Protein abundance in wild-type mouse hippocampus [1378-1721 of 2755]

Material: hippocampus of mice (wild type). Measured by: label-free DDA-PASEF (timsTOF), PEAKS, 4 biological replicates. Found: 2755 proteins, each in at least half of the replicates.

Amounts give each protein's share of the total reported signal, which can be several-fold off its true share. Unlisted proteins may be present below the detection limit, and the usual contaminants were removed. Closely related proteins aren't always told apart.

rank,gene_name,protein_name,share (ppm)
1378,Rpl19,Large ribosomal subunit protein eL19,43
1379,Eif2s3x,"Eukaryotic translation initiation factor 2 subunit 3, X-linked",42
1380,Snap47,Synaptosomal-associated protein 47,42
1381,Fth1,Ferritin heavy chain,42
1382,Ptpra,Receptor-type tyrosine-protein phosphatase alpha,42
1383,Eci1,"Enoyl-CoA delta isomerase 1, mitochondrial",42
1384,Fyn,Tyrosine-protein kinase Fyn,42
1385,Pip4k2c,Phosphatidylinositol 5-phosphate 4-kinase type-2 gamma,42
1386,Rpl36,Large ribosomal subunit protein eL36,42
1387,Slc44a1,Choline transporter-like protein 1,42
1388,Adgrl1,Adhesion G protein-coupled receptor L1,42
1389,Slc1a4,Neutral amino acid transporter A,42
1390,Plppr2,Phospholipid phosphatase-related protein type 2,42
1391,Mfn2,Mitofusin-2,42
1392,Coro2b,Coronin-2B,42
1393,Psmd4,26S proteasome non-ATPase regulatory subunit 4,41
1394,Gas7,Growth arrest-specific protein 7,41
1395,Rnpep,Aminopeptidase B,41
1396,Tagln2,Transgelin-2,41
1397,Pfdn6,Prefoldin subunit 6,41
1398,Dad1,Dolichyl-diphosphooligosaccharide--protein glycosyltransferase subunit DAD1,41
1399,Pef1,Peflin,41
1400,Gk,Glycerol kinase,41
1401,Fech,"Ferrochelatase, mitochondrial",41
1402,Ide,Insulin-degrading enzyme,41
1403,Fau,Ubiquitin-like FUBI-ribosomal protein eS30 fusion protein,41
1404,Acat2,"Acetyl-CoA acetyltransferase, cytosolic",40
1405,Sorbs1,Sorbin and SH3 domain-containing protein 1,40
1406,Slc38a3,Sodium-coupled neutral amino acid transporter 3,40
1407,Slc12a2,Solute carrier family 12 member 2,40
1408,Sez6l,Seizure 6-like protein,40
1409,Rnmt,mRNA cap guanine-N(7) methyltransferase,40
1410,Pacsin2,Protein kinase C and casein kinase substrate in neurons protein 2,39
1411,Mtatp6,ATP synthase F(0) complex subunit a,39
1412,Ubfd1,Ubiquitin domain-containing protein UBFD1,39
1413,Rbm14,RNA-binding protein 14,39
1414,Rpl35,Large ribosomal subunit protein uL29,39
1415,Gpr158,Metabotropic glycine receptor,39
1416,Ppfia2,Liprin-alpha-2,39
1417,Dnajc11,DnaJ homolog subfamily C member 11,39
1418,Synpo,Synaptopodin,39
1419,Kars1,Lysine--tRNA ligase,39
1420,G3bp2,Ras GTPase-activating protein-binding protein 2,39
1421,Adprh,ADP-ribosylhydrolase ARH1,39
1422,Sf3b3,Splicing factor 3B subunit 3,39
1423,Apmap,Adipocyte plasma membrane-associated protein,39
1424,Nln,"Neurolysin, mitochondrial",39
1425,Pitpnm1,Membrane-associated phosphatidylinositol transfer protein 1,39
1426,Impact,Protein IMPACT,39
1427,Rps17,Small ribosomal subunit protein eS17,39
1428,Rps21,Small ribosomal subunit protein eS21,39
1429,Acaa1a,"3-ketoacyl-CoA thiolase A, peroxisomal",39
1430,Cacna2d3,Voltage-dependent calcium channel subunit alpha-2/delta-3,39
1431,Erh,Enhancer of rudimentary homolog,38
1432,Phactr1,Phosphatase and actin regulator 1,38
1433,Snrpe,Small nuclear ribonucleoprotein E,38
1434,Numbl,Numb-like protein,38
1435,Gucy1b1,Guanylate cyclase soluble subunit beta-1,38
1436,Tuba1c,Tubulin alpha-1C chain,38
1437,Vps51,Vacuolar protein sorting-associated protein 51 homolog,38
1438,Ndufb3,NADH dehydrogenase [ubiquinone] 1 beta subcomplex subunit 3,38
1439,Reep5,Receptor expression-enhancing protein 5,38
1440,Stx7,Syntaxin-7,38
1441,Atic,Bifunctional purine biosynthesis protein ATIC,38
1442,Eif3i,Eukaryotic translation initiation factor 3 subunit I,37
1443,Mecp2,Methyl-CpG-binding protein 2,37
1444,Rap1a,Ras-related protein Rap-1A,37
1445,Capn5,Calpain-5,37
1446,Vcan,Versican core protein,37
1447,Tln1,Talin-1,37
1448,Scp2,Sterol carrier protein 2,37
1449,Rbbp9,Serine hydrolase RBBP9,37
1450,Eif2s2,Eukaryotic translation initiation factor 2 subunit 2,37
1451,Hdgf,Hepatoma-derived growth factor,37
1452,Sparcl1,SPARC-like protein 1,37
1453,Tmx4,Thioredoxin-related transmembrane protein 4,37
1454,Gng3,Guanine nucleotide-binding protein G(I)/G(S)/G(O) subunit gamma-3,37
1455,Tspan2,Tetraspanin-2,36
1456,Pnp,Purine nucleoside phosphorylase,36
1457,Gabra1,Gamma-aminobutyric acid receptor subunit alpha-1,36
1458,Alyref,THO complex subunit 4,36
1459,Cttnbp2,Cortactin-binding protein 2,36
1460,Glrx,Glutaredoxin-1,36
1461,Micu3,"Calcium uptake protein 3, mitochondrial",36
1462,Nrp2,Neuropilin-2,36
1463,Rnf14,E3 ubiquitin-protein ligase RNF14,36
1464,Rpl9,Large ribosomal subunit protein uL6,36
1465,Eif3j1,Eukaryotic translation initiation factor 3 subunit J-A,36
1466,Pfdn5,Prefoldin subunit 5,36
1467,Cyp46a1,Cholesterol 24-hydroxylase,36
1468,Lamp1,Lysosome-associated membrane glycoprotein 1,36
1469,Gaa,Lysosomal alpha-glucosidase,36
1470,Surf4,Surfeit locus protein 4,36
1471,Nckipsd,NCK-interacting protein with SH3 domain,35
1472,Nptx1,Neuronal pentraxin-1,35
1473,Timm50,Mitochondrial import inner membrane translocase subunit TIM50,35
1474,Rbp1,Retinol-binding protein 1,35
1475,Snx4,Sorting nexin-4,35
1476,Eif4g1,Eukaryotic translation initiation factor 4 gamma 1,35
1477,Upf1,Regulator of nonsense transcripts 1,35
1478,Gatd1,Glutamine amidotransferase-like class 1 domain-containing protein 1,35
1479,Nudt10,Diphosphoinositol polyphosphate phosphohydrolase 3-alpha,35
1480,Tpd52,Tumor protein D52,35
1481,Hmgb3,High mobility group protein B3,35
1482,Shisa6,Protein shisa-6,35
1483,Cxadr,Coxsackievirus and adenovirus receptor homolog,35
1484,Gspt1,Eukaryotic peptide chain release factor GTP-binding subunit ERF3A,35
1485,Farsa,Phenylalanine--tRNA ligase alpha subunit,34
1486,Txnrd1,"Thioredoxin reductase 1, cytoplasmic",34
1487,Dgkb,Diacylglycerol kinase beta,34
1488,Ampd2,AMP deaminase 2,34
1489,Afg3l2,Mitochondrial inner membrane m-AAA protease component AFG3L2,34
1490,Rpl29,Large ribosomal subunit protein eL29,34
1491,Bag6,Large proline-rich protein BAG6,34
1492,Hdac2,Histone deacetylase 2,34
1493,Tmpo,"Lamina-associated polypeptide 2, isoforms beta/delta/epsilon/gamma",34
1494,Psmd8,26S proteasome non-ATPase regulatory subunit 8,34
1495,Lamtor1,Ragulator complex protein LAMTOR1,34
1496,Eif3d,Eukaryotic translation initiation factor 3 subunit D,34
1497,Hmox2,Heme oxygenase 2,34
1498,Wfs1,Wolframin,34
1499,Rab8b,Ras-related protein Rab-8B,33
1500,Slc25a18,Mitochondrial glutamate carrier 2,33
1501,Tsn,Translin,33
1502,Gnl1,Guanine nucleotide-binding protein-like 1,33
1503,Cdh13,Cadherin-13,33
1504,Fam162a,Protein FAM162A,33
1505,Kcnd2,A-type voltage-gated potassium channel KCND2,33
1506,Acot9,"Acyl-coenzyme A thioesterase 9, mitochondrial",33
1507,Btf3l4,Transcription factor BTF3 homolog 4,33
1508,Unc13a,Protein unc-13 homolog A,33
1509,Rhot1,Mitochondrial Rho GTPase 1,33
1510,Tnks1bp1,182 kDa tankyrase-1-binding protein,32
1511,Rer1,Protein RER1,32
1512,Lypla2,Acyl-protein thioesterase 2,32
1513,Abcd3,ATP-binding cassette sub-family D member 3,32
1514,Fubp1,Far upstream element-binding protein 1,32
1515,Crkl,Crk-like protein,32
1516,Serpina3k,Serine protease inhibitor A3K,32
1517,Src,Proto-oncogene tyrosine-protein kinase Src,32
1518,Idi1,Isopentenyl-diphosphate Delta-isomerase 1,32
1519,Ckap4,Cytoskeleton-associated protein 4,32
1520,Dlg1,Disks large homolog 1,32
1521,Selenbp1,Methanethiol oxidase,32
1522,Rhog,Rho-related GTP-binding protein RhoG,32
1523,Pck2,"Phosphoenolpyruvate carboxykinase [GTP], mitochondrial",32
1524,Grhpr,Glyoxylate reductase/hydroxypyruvate reductase,31
1525,Gdpd1,Lysophospholipase D GDPD1,31
1526,Atp6v1g1,V-type proton ATPase subunit G 1,31
1527,Lrrc7,Leucine-rich repeat-containing protein 7,31
1528,Farp1,"FERM, ARHGEF and pleckstrin domain-containing protein 1",31
1529,Mras,Ras-related protein M-Ras,31
1530,Slc6a9,Sodium- and chloride-dependent glycine transporter 1,31
1531,Slc27a4,Long-chain fatty acid transport protein 4,31
1532,Strn4,Striatin-4,31
1533,Ube2o,(E3-independent) E2 ubiquitin-conjugating enzyme UBE2O,31
1534,Map1s,Microtubule-associated protein 1S,31
1535,Asns,Asparagine synthetase [glutamine-hydrolyzing],31
1536,Sec14l2,SEC14-like protein 2,31
1537,Hexb,Beta-hexosaminidase subunit beta,31
1538,Grk2,Beta-adrenergic receptor kinase 1,31
1539,Fahd2a,"Oxaloacetate tautomerase Fahd2a, mitochondrial",30
1540,Rab23,Ras-related protein Rab-23,30
1541,Pycr2,Pyrroline-5-carboxylate reductase 2,30
1542,Hebp1,Heme-binding protein 1,30
1543,Pfdn1,Prefoldin subunit 1,30
1544,Api5,Apoptosis inhibitor 5,30
1545,Gabarapl2,Gamma-aminobutyric acid receptor-associated protein-like 2,30
1546,Snrpb,Small nuclear ribonucleoprotein-associated protein B,30
1547,Mff,Mitochondrial fission factor,30
1548,Appl1,DCC-interacting protein 13-alpha,30
1549,Cope,Coatomer subunit epsilon,29
1550,H1-1,Histone H1.1,29
1551,Eif1ax,"Eukaryotic translation initiation factor 1A, X-chromosomal",29
1552,Ube2v2,Ubiquitin-conjugating enzyme E2 variant 2,29
1553,Tra2a,Transformer-2 protein homolog alpha,29
1554,Cryz,Quinone oxidoreductase,29
1555,Myo6,Unconventional myosin-VI,29
1556,Prps1,Ribose-phosphate pyrophosphokinase 1,29
1557,Rpl35a,Large ribosomal subunit protein eL33,29
1558,Ubqln1,Ubiquilin-1,29
1559,Ctnna1,Catenin alpha-1,29
1560,Ociad1,OCIA domain-containing protein 1,28
1561,Ap3m2,AP-3 complex subunit mu-2,28
1562,Olfm1,Noelin,28
1563,Safb,Scaffold attachment factor B1,28
1564,Chchd6,MICOS complex subunit Mic25,28
1565,Gria3,Glutamate receptor 3,28
1566,Hdgfl3,Hepatoma-derived growth factor-related protein 3,28
1567,Rbfox1,RNA binding protein fox-1 homolog 1,28
1568,Pgrmc2,Membrane-associated progesterone receptor component 2,28
1569,Srsf5,Serine/arginine-rich splicing factor 5,28
1570,Bles03,UPF0696 protein C11orf68 homolog,28
1571,Cnpy2,Protein canopy homolog 2,28
1572,Penk,Proenkephalin-A,28
1573,Dnaja3,"DnaJ homolog subfamily A member 3, mitochondrial",28
1574,Plch2,"1-phosphatidylinositol 4,5-bisphosphate phosphodiesterase eta-2",28
1575,Uggt1,UDP-glucose:glycoprotein glucosyltransferase 1,28
1576,Syt12,Synaptotagmin-12,28
1577,Asl,Argininosuccinate lyase,28
1578,Mthfd1l,"Monofunctional C1-tetrahydrofolate synthase, mitochondrial",27
1579,Ppp1r1b,Protein phosphatase 1 regulatory subunit 1B,27
1580,Gmpr,GMP reductase 1,27
1581,Mtfp1,Mitochondrial fission process protein 1,27
1582,Prepl,Prolyl endopeptidase-like,27
1583,Aldh4a1,"Delta-1-pyrroline-5-carboxylate dehydrogenase, mitochondrial",27
1584,Kalrn,Kalirin,27
1585,Eif5,Eukaryotic translation initiation factor 5,27
1586,Iqsec3,IQ motif and SEC7 domain-containing protein 3,27
1587,Coasy,Bifunctional coenzyme A synthase,27
1588,Pitpnm2,Membrane-associated phosphatidylinositol transfer protein 2,27
1589,Mtx1,Metaxin-1,27
1590,Calu,Calumenin,27
1591,U2af2,Splicing factor U2AF 65 kDa subunit,27
1592,Dgkh,Diacylglycerol kinase eta,27
1593,Rdh14,Retinol dehydrogenase 14,27
1594,Stt3b,Dolichyl-diphosphooligosaccharide--protein glycosyltransferase subunit STT3B,27
1595,Twf2,Twinfilin-2,27
1596,Qki,KH domain-containing RNA-binding protein QKI,27
1597,Txn2,"Thioredoxin, mitochondrial",27
1598,Pafah1b3,Platelet-activating factor acetylhydrolase IB subunit alpha1,27
1599,Gpx1,Glutathione peroxidase 1,27
1600,Dtd1,D-aminoacyl-tRNA deacylase 1,27
1601,Fermt2,Fermitin family homolog 2,27
1602,Pzp,Pregnancy zone protein,27
1603,Rap1gap,Rap1 GTPase-activating protein 1,26
1604,Vps45,Vacuolar protein sorting-associated protein 45,26
1605,Rabl6,Rab-like protein 6,26
1606,Vps52,Vacuolar protein sorting-associated protein 52 homolog,26
1607,Vta1,Vacuolar protein sorting-associated protein VTA1 homolog,26
1608,Grm2,Metabotropic glutamate receptor 2,26
1609,Tppp3,Tubulin polymerization-promoting protein family member 3,26
1610,Rab12,Ras-related protein Rab-12,26
1611,Slc25a31,ADP/ATP translocase 4,26
1612,Csnk2a2,Casein kinase II subunit alpha',26
1613,Mtarc2,Mitochondrial amidoxime reducing component 2,26
1614,Dazap1,DAZ-associated protein 1,26
1615,Krt18,"Keratin, type I cytoskeletal 18",26
1616,Atcay,Caytaxin,26
1617,Gabbr2,Gamma-aminobutyric acid type B receptor subunit 2,26
1618,Atad3a,ATPase family AAA domain-containing protein 3A,26
1619,Tbc1d10b,TBC1 domain family member 10B,26
1620,Tbca,Tubulin-specific chaperone A,26
1621,Grm3,Metabotropic glutamate receptor 3,25
1622,Cnr1,Cannabinoid receptor 1,25
1623,Sorbs2,Sorbin and SH3 domain-containing protein 2,25
1624,Gnai3,Guanine nucleotide-binding protein G(i) subunit alpha-3,25
1625,Eif3e,Eukaryotic translation initiation factor 3 subunit E,25
1626,Tsnax,Translin-associated protein X,25
1627,Exoc5,Exocyst complex component 5,25
1628,Ssr4,Translocon-associated protein subunit delta,25
1629,Aacs,Acetoacetyl-CoA synthetase,25
1630,Gabrb3,Gamma-aminobutyric acid receptor subunit beta-3,25
1631,Pdhx,"Pyruvate dehydrogenase protein X component, mitochondrial",25
1632,Mlec,Malectin,25
1633,Clvs1,Clavesin-1,25
1634,Adrm1,Proteasomal ubiquitin receptor ADRM1,25
1635,Ufd1,Ubiquitin recognition factor in ER-associated degradation protein 1,25
1636,Elavl4,ELAV-like protein 4,25
1637,Dock4,Dedicator of cytokinesis protein 4,25
1638,Ube2i,SUMO-conjugating enzyme UBC9,24
1639,Usp7,Ubiquitin carboxyl-terminal hydrolase 7,24
1640,Rbm39,RNA-binding protein 39,24
1641,Cacybp,Calcyclin-binding protein,24
1642,Rims1,Regulating synaptic membrane exocytosis protein 1,24
1643,Sdcbp,Syntenin-1,24
1644,Lypla1,Acyl-protein thioesterase 1,24
1645,Scn2b,Sodium channel regulatory subunit beta-2,24
1646,Bckdha,"2-oxoisovalerate dehydrogenase subunit alpha, mitochondrial",24
1647,Cnn3,Calponin-3,24
1648,Prmt5,Protein arginine N-methyltransferase 5,24
1649,Prpsap2,Phosphoribosyl pyrophosphate synthase-associated protein 2,24
1650,Mat2b,Methionine adenosyltransferase 2 subunit beta,24
1651,Dnajb11,DnaJ homolog subfamily B member 11,24
1652,Wdr13,WD repeat-containing protein 13,24
1653,Chp1,Calcineurin B homologous protein 1,24
1654,Cirbp,Cold-inducible RNA-binding protein,24
1655,Cmas,N-acylneuraminate cytidylyltransferase,24
1656,Grpel1,"GrpE protein homolog 1, mitochondrial",24
1657,Itgb1,Integrin beta-1,24
1658,Pdcd10,Programmed cell death protein 10,24
1659,Hsdl1,Inactive hydroxysteroid dehydrogenase-like protein 1,24
1660,Ddah2,Putative hydrolase DDAH2,24
1661,Fhl1,Four and a half LIM domains protein 1,24
1662,Pgap1,GPI inositol-deacylase,24
1663,Jpt1,Jupiter microtubule associated homolog 1,24
1664,Anxa11,Annexin A11,24
1665,Ipo9,Importin-9,24
1666,Itsn1,Intersectin-1,24
1667,Ndufb2,"NADH dehydrogenase [ubiquinone] 1 beta subcomplex subunit 2, mitochondrial",24
1668,Diras1,GTP-binding protein Di-Ras1,24
1669,Rab24,Ras-related protein Rab-24,23
1670,Hsd17b11,Estradiol 17-beta-dehydrogenase 11,23
1671,Acyp2,Acylphosphatase-2,23
1672,Isca2,"Iron-sulfur cluster assembly 2 homolog, mitochondrial",23
1673,Camkk2,Calcium/calmodulin-dependent protein kinase kinase 2,23
1674,Gabra5,Gamma-aminobutyric acid receptor subunit alpha-5,23
1675,Copz1,Coatomer subunit zeta-1,23
1676,Cul5,Cullin-5,23
1677,Tceal5,Transcription elongation factor A protein-like 5,23
1678,Clybl,"Citramalyl-CoA lyase, mitochondrial",23
1679,Gja1,Gap junction alpha-1 protein,23
1680,Trappc3,Trafficking protein particle complex subunit 3,23
1681,Ehd4,EH domain-containing protein 4,23
1682,Arhgef7,Rho guanine nucleotide exchange factor 7,23
1683,Msn,Moesin,23
1684,Kcnj10,ATP-sensitive inward rectifier potassium channel 10,23
1685,Actn2,Alpha-actinin-2,23
1686,Cpne1,Copine-1,23
1687,Bcl2l13,Bcl-2-like protein 13,23
1688,Brsk1,Serine/threonine-protein kinase BRSK1,23
1689,Tmem30a,Cell cycle control protein 50A,23
1690,Ube2m,NEDD8-conjugating enzyme Ubc12,23
1691,Cacna1e,Voltage-dependent R-type calcium channel subunit alpha-1E,22
1692,Strn3,Striatin-3,22
1693,Rbbp4,Histone-binding protein RBBP4,22
1694,Pmm1,Phosphomannomutase 1,22
1695,Hint2,Adenosine 5'-monophosphoramidase HINT2,22
1696,Map1lc3a,Microtubule-associated protein 1 light chain 3 alpha,22
1697,Hap1,Huntingtin-associated protein 1,22
1698,Dctn3,Dynactin subunit 3,22
1699,Thnsl1,Threonine synthase-like 1,22
1700,Snx1,Sorting nexin-1,22
1701,Psmd9,26S proteasome non-ATPase regulatory subunit 9,22
1702,Suclg2,"Succinate--CoA ligase [GDP-forming] subunit beta, mitochondrial",22
1703,Nap1l5,Nucleosome assembly protein 1-like 5,22
1704,Sarnp,SAP domain-containing ribonucleoprotein,22
1705,Rap1gap2,Rap1 GTPase-activating protein 2,22
1706,Nedd4,E3 ubiquitin-protein ligase NEDD4,22
1707,Cacna2d2,Voltage-dependent calcium channel subunit alpha-2/delta-2,22
1708,Ociad2,OCIA domain-containing protein 2,22
1709,Paics,Bifunctional phosphoribosylaminoimidazole carboxylase/phosphoribosylaminoimidazole succinocarboxamide synthetase,22
1710,Dip2a,Disco-interacting protein 2 homolog A,22
1711,Gde1,Glycerophosphodiester phosphodiesterase 1,22
1712,Ctnnd1,Catenin delta-1,22
1713,Nampt,Nicotinamide phosphoribosyltransferase,22
1714,Clasp1,CLIP-associating protein 1,22
1715,Ubap2l,Ubiquitin-associated protein 2-like,22
1716,Armc6,Armadillo repeat-containing protein 6,22
1717,Tmed9,Transmembrane emp24 domain-containing protein 9,22
1718,Nf1,Neurofibromin,22
1719,Timm29,Mitochondrial import inner membrane translocase subunit Tim29,21
1720,Enpp6,Glycerophosphocholine cholinephosphodiesterase ENPP6,21
1721,Pde10a,"cAMP and cAMP-inhibited cGMP 3',5'-cyclic phosphodiesterase 10A",21